AP5M1, AP-5 complex subunit mu-1 in Homo sapiens

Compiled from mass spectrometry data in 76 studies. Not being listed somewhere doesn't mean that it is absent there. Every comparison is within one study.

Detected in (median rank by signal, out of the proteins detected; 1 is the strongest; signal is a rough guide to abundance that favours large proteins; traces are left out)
• LP-1 cells; no. 2100 of 8100 (1 study)
• OPM-2 cells; no. 3000 of 8100 (1 study)
• pancreatic stroma; no. 2500 of 5300 (1 study)
• iPSC-derived microglia; no. 3000 of 6700 (2 studies, 2900 to 3100)
• exocrine pancreas parenchyma; no. 3100 of 5900 (1 study)
• pleura; no. 3200 of 5500 (1 study)
• D283 Med cells; no. 4400 of 9600 (1 study)
• iPSC-derived macrophages; no. 3800 of 7200 (2 studies, 3600 to 4000)
• monocyte-derived macrophages; no. 3500 of 5700 (2 studies, 3400 to 3600)
• HL-60 cells; no. 3700 of 5900 (1 study)
• midbrain organoids; no. 3800 of 6300 (1 study)
• HEK293T cells; no. 4400 of 8200 (2 studies, 2700 to 6100)
• microglia; no. 4100 of 7200 (1 study)
• renal proximal tubular epithelial cells; no. 3900 of 6400 (1 study)
• valve interstitial cells; no. 4300 of 7600 (1 study)
• renal proximal tubular epithelial cells (Homo sapiens with BK polyomavirus); no. 4000 of 6400 (1 study)
• kidney endothelial cells; no. 4600 of 8500 (1 study)
• colorectal tumor; no. 4600 of 8000 (2 studies, 2400 to 6700)
• lung endothelial cells; no. 4700 of 8500 (1 study)
• MEL202 R625G-DEG cells; no. 4500 of 7900 (1 study)
• cardiac endothelial cells; no. 4700 of 8400 (1 study)
• PC-3 cells; no. 4200 of 6500 (2 studies, 2600 to 5700)
• hESC-derived organoids; no. 4400 of 7200 (1 study)
• OCI-Ly1 cells; no. 4700 of 7900 (1 study)
• NCI-H660 cells; no. 5100 of 9500 (1 study)
• medulloblastoma; no. 4800 of 8200 (1 study)
• BT-20 cells; no. 4700 of 8100 (1 study)
• medulloblastoma tumor; no. 4800 of 8300 (1 study)
• GP2d cells; no. 4400 of 6700 (1 study)
• blood outgrowth endothelial cells; no. 4900 of 8300 (1 study)
• NCI-H2030 cells; no. 4200 of 6200 (1 study)
• brain endothelial cells; no. 4900 of 8500 (1 study)
• liver endothelial cells; no. 4900 of 8400 (1 study)
• LS1034 cells; no. 4900 of 7900 (1 study)
• T-ALL cells; no. 4800 of 7500 (1 study)
• HUVEC; no. 5200 of 8500 (1 study)
• aortic endothelial cells; no. 5300 of 8600 (1 study)
• kidney tubular epithelial cells; no. 5500 of 9200 (1 study)
• Ewing sarcoma cells; no. 4900 of 7300 (1 study)
• U2OS cells; no. 5300 of 8300 (2 studies, 4800 to 5700)
• K562 cells; no. 5100 of 7700 (3 studies, 4000 to 5200)
• lymphoma cell lines; no. 5600 of 9100 (1 study)
• iPSC-derived neurons; no. 5300 of 8200 (2 studies, 5000 to 5600)
• IMR-90 cells; no. 5100 of 7500 (1 study)
• A375 cells; no. 5700 of 9000 (1 study)
• HEK293 Flp-In cells; no. 5500 of 8400 (1 study)
• JJN-3 cells; no. 5500 of 8400 (1 study)
• A549 cells; no. 5300 of 7700 (2 studies, 5100 to 5500)
• MCF7 cells; no. 5700 of 8600 (1 study)
• NCI-H929 cells; no. 5700 of 8500 (1 study)
• SW1463 cells; no. 5800 of 8600 (1 study)
• lung; no. 6100 of 9800 (2 studies, 5600 to 6700)
• embryoid bodies; no. 6100 of 9500 (1 study)
• A549 cells (Homo sapiens with Influenza A virus); no. 5800 of 8600 (1 study)
• induced pluripotent stem cells; no. 6200 of 9600 (3 studies, 4900 to 6500)
• T-REx-293 cells; no. 6200 of 8900 (1 study)
• HCT116 cells; no. 6500 of 9900 (2 studies, 5800 to 7300)
• prostate cancer cells; no. 6600 of 9600 (1 study)
• LS180 cells; no. 7400 of 11000 (1 study)
• 1321N1 cells; no. 7400 of 11000 (1 study)

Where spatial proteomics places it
• cytosol; NCI-H1568 cells, SGBS adipocytes, SGBS preadipocytes

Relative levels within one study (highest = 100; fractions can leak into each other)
• LCC2 cells 100, SK-BR-3 cells 91, HCC1937 cells 84, HCC70 cells 65, down to BT-549 cells 50
• NALM-16 cells 100, COG-LL-394h cells 82, TALL-104 cells 78, A3 cells 77, down to SUP-B15 cells 40

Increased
• adrenocortical tumour vs normal adrenal tissue [adrenal gland tissue from children]: 1.7x (n=32)
• ARDS survivors (3-6 months after admission) vs healthy controls [circulating blood neutrophils from adult humans]: 2.6x (n=8)
• embryoid bodies vs iPSCs [embryoid bodies differentiated from human hi12 iPSCs vs human hi12 induced pluripotent stem cells]: 1.7x (n=3)
• Ngn2-induced neurons (18 days) vs hiPSCs [human hiPSC-derived Ngn2-induced neurons vs human hiPSCs]: 2.8x (n=2)
• day 1 vs day 0 of neuronal differentiation [H9 human embryonic stem cells differentiating into induced neurons by NGN2 induction]: 1.5x (n=2)
• day 2 vs day 0 of neuronal differentiation [H9 human embryonic stem cells differentiating into induced neurons by NGN2 induction]: 1.3x (n=2)
• day 21 of differentiation vs day 0 iPSCs [human Ff-I01 iPSCs differentiated into hepatocyte-like cells in 2D culture]: 1.6x (n=3)
• PC3 prostate cancer cells vs benign RWPE-1 cells, both in MEM [human PC3 prostate cancer cells vs human RWPE-1 benign prostate epithelial cells]: 2.2x (n=3)
• day 18 vs day 0 of neuronal induction, 2D culture [human ReNcell neural stem cells differentiated into neurons]: 1.5x (n=2)
• day 8 vs day 0 of neuronal induction, 3D culture [human ReNcell neural stem cells differentiated into neurons]: 2x (n=2)
• day 18 vs day 0 of neuronal induction, 3D culture [human ReNcell neural stem cells differentiated into neurons]: 2x (n=2)

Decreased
• EBV infection (4 days) vs uninfected [primary B cells isolated from human peripheral blood and cultured]: 1.5x (n=3)
• EBV infection (7 days) vs uninfected [primary B cells isolated from human peripheral blood and cultured]: 1.5x (n=3)
• luminespib vs DMSO [CT5-3hTERT cancer-associated fibroblast spheroids]: 1.7x (n=3)
• covalent PIN1 inhibitor CL41 vs DMSO [cultured human cells]: 1.5x (n=2)
• chronic heat stress 39 °C for 1 day vs 37 °C, Hsp90α knockout [human HEK293T cells]: 2.8x (n=3)
• chronic heat stress 39 °C for 4 days vs 37 °C, Hsp90α knockout [human HEK293T cells]: 1.8x (n=3)
• DMAG-17 (3 days) vs untreated [proliferative early-passage human IMR90 lung fibroblasts]: 2.3x (n=3)
• day 14 of neuronal differentiation vs undifferentiated iPSCs [human KOLF2.1J iPSCs differentiated into neurons in culture]: 2.1x (n=5)
• day 28 of neuronal differentiation vs undifferentiated iPSCs [human KOLF2.1J iPSCs differentiated into neurons in culture]: 1.6x (n=5)
• chronic BRAF-inhibitor resistant vs parental, both DMSO-treated [human K029A melanoma cells]: 1.4x (n=3)
• compound T (48 h) vs DMSO [human PC3 cells]: 1.5x (n=3)
• 10 µM TBBPA vs DMSO (8 days) [in vitro differentiated human SGBS adipocytes]: 1.7x (n=4)

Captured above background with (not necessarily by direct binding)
• Strep-tagged ubiquitin pull-down vs empty beads [Strep-Tactin pull-downs from human HEK293T whole cell extract]: quantified only in Ub wild type (n=3)

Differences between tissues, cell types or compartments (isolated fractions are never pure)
• late vs early endosomes, infected without amphotericin B [Homo sapiens A549 cells]: 2.3x higher (n=3)
• nucleus vs cytosol, resting cells [Homo sapiens CD4+ T cells]: 4.3x lower (n=3)
• membrane/organelle fraction vs cytosol, resting cells [Homo sapiens CD4+ T cells]: 2.6x lower (n=3)